Title: APZ42_014228, Glycerol-3-phosphate dehydrogenase, Daphnia magna

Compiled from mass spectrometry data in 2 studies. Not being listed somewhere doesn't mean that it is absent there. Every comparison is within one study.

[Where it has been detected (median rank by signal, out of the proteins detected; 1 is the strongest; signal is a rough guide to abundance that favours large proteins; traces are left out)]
* whole body; rank 1200 of 4400 (1 study)
* whole organism; rank 880 of 2300 (1 study)
* gut; rank 1500 of 5000 (1 study)